Title: Pex11a, Peroxisomal membrane protein 11A, Mus musculus [Q9Z211]

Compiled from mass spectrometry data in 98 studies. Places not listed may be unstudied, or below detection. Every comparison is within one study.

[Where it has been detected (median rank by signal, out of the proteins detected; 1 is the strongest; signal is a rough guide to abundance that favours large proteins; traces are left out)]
kidney tubules  no. 800 of 6100 (2 studies, 770 to 830)
primary hepatocytes  no. 1300 of 4900 (2 studies, 1200 to 1300)
hepatocytes  no. 1500 of 4900 (4 studies, 650 to 2000)
liver  no. 1600 of 5200 (65 studies, middle half 1300 to 2200)
lacrimal gland  no. 950 of 1500 (1 study)
kidney  no. 2300 of 5800 (13 studies, middle half 1800 to 2700)
subcutaneous adipose tissue  no. 2900 of 8700 (1 study)
visceral adipose tissue  no. 3200 of 8700 (1 study)
brain endothelial cells  no. 3000 of 7200 (1 study)
epididymal white adipose tissue  no. 3100 of 6200 (3 studies, 2800 to 3600)
adipose tissue  no. 3200 of 6500 (1 study)
brown adipose tissue  no. 3100 of 6000 (4 studies, 2400 to 3800)
testis  no. 3900 of 8400 (3 studies, 1500 to 6100)
dorsal root ganglion  no. 4200 of 8800 (2 studies, 3700 to 4600)
brain  no. 4400 of 8300 (2 studies, 3500 to 5300)
gonadal white adipocytes  no. 4300 of 7600 (1 study)
BV-2 cells  no. 5200 of 8100 (1 study)
intestine  no. 5500 of 8000 (1 study)

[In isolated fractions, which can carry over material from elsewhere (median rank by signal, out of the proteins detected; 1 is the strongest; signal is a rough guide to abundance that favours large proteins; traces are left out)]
liver, mitochondria  no. 540 of 2600 (2 studies, 480 to 590)
liver, cytoplasm  no. 1900 of 6600 (1 study)

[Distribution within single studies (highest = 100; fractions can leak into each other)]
liver 100, kidney 77, brain 29
liver 100, kidney 77, brain 19

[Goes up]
obese vs lean mice, ultracentrifugation-isolated AdEVs, in adipocyte-derived extracellular vesicles from epididymal white adipose tissue of male C57BL/6J mice, isolated by ultracentrifugation: 1.8× (n=4)
differentiated enterocyte-like state (Wnt inhibition with IWP-2) vs crypt-like state (Wnt stimulation with CHIR99021), in mini-gut organoids grown from mouse Lgr5+ intestinal stem cells in Matrigel: 2.6× (n=3)
differentiated (Wnt inhibition, IWP-2) vs crypt-like (Wnt stimulation, CHIR99021), in mini-gut organoids grown in Matrigel from mouse Lgr5+ intestinal stem cells: 2.6× (n=3)
4 weeks vs 1 week of age, in kidney of C57BL/6J mice: 3.6× (n=10)
Coasy ASO vs control ASO, both on CDAHFD, in liver of mice: 1.9× (n=6)
NPLC0393 vs no NPLC0393, both with CCl4, in liver of male C57BL/6 mice: 2.3× (n=3)
IMT vs vehicle, both on a high-fat diet, in liver tissue of adult male C57BL/6N mice on a high-fat diet: 1.8× (n=3)
IMT vs vehicle, both on a chow diet, in ultrapure mitochondria isolated from liver of adult male C57BL/6N mice on a chow diet: 1.8× (n=3)
high-fat diet alternating with ketogenic diet vs high-fat diet alone, in liver of adult male C57BL/6J mice: 2× (n=2)
lanifibranor (30 mg/kg, 21 days) vs vehicle, in liver of female Lal-/- (lysosomal acid lipase-deficient) mice: 8× (n=4)
hepatocyte-specific Atg7 knockout vs control, in cytoplasmic fraction of livers from 3-month-old C57BL/6 mice: 3×
hepatocyte Atg7 knockout with p62 S351A vs control, in cytoplasmic fraction of livers from 3-month-old C57BL/6 mice: 3.3×
fast food-mimicking diet vs low-fat diet, both at 22 °C for 24 weeks, in liver of adult male mice: 1.6× (n=6)
high-fat diet vs low-fat diet, in liver of mice: 1.9× (n=5)
high-fat diet vs normal chow diet, in liver of mice: 1.8× (n=8)
24 h 2D culture of primary hepatocytes vs whole liver, in primary hepatocytes isolated from liver of adult male C57BL/6NTac mice and 2D-cultured vs liver of adult male C57BL/6NTac mice: quantified only in Cultured 24 h (n=8)
cold (5 °C) vs thermoneutral (30 °C), 3 weeks, in subcutaneous white adipose tissue of male C57BL/6J mice: 2.5× (n=5)

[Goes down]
medium from Atg7 knockout adipocytes vs medium from wild type adipocytes, both on high-fat diet, in medium conditioned for 24 h by gonadal white adipose tissue adipocytes from high-fat-diet-fed mice: 2.5× (n=4)
unilateral ureteral obstruction vs sham operation, in kidney of adult mice: quantified only in Sham (n=5)
Slc6a6 (TauT) knockout vs wild type, in Lin-negative leukemia stem cells sorted from spleens of leukemic mice: 1.6× (n=5)
DEN-induced tumor vs saline-treated liver, in mitochondria isolated from liver of adult C3H/HeJ mice: 5.4× (n=8)
Apc/Smad4 intestinal cancer cachexia vs wild-type littermates, males, in liver of C57BL/6N-background mice: 1.4× (n=2)
SEKI melanoma xenograft cachexia vs tumour-free controls, females, in liver of BALB/c nude mice: 1.3× (n=2)
CCl4 vs olive oil control, in liver of male C57BL/6 mice: 2.2× (n=3)
hepatocyte Tsc1 knockout vs wild type, in livers of adult female mice after 24 h fasting: 1.6× (n=4)
hepatocyte Tsc1 knockout with RagA GTP vs wild type, in livers of adult female mice after 24 h fasting: 3× (n=4)
liver-specific Lonp1 knockout vs wild type, in liver of mice: 1.6× (n=3)
arachidonic acid-rich ARASCO oil diet vs standard HFFC diet, in Faah S268D knock-in mice, in liver of adult mice fed a high-fat, high-fructose, high-cholesterol (HFFC) diet: 1.5× (n=7)
C26 tumour-bearing cachexia vs PBS control, both vehicle-treated, in liver of adult male CD2F1 mice: 2× (n=4)
imiquimod with vehicle gel vs vehicle gel only, in back skin of adult mice: 1.8× (n=6)

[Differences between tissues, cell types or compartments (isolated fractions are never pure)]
kidney vs brain, in Mus musculus: 2.6× higher (n=2)
kidney vs brain, in Mus musculus: 4× higher (n=2)
lobule layer 8 vs lobule layer 1, in hepatocytes sorted by CD73 and E-cadherin from mouse liver: 6.3× lower (n=5)
liver vs brain, in Mus musculus: 3.4× higher (n=2)
liver vs brain, in Mus musculus: 5.2× higher (n=2)
lung vs liver, ZT7, in Mus musculus nuclear extract: 18× lower (n=3)
lung vs liver, ZT10, in Mus musculus nuclear extract: quantified only in Liver ZT10 (n=3)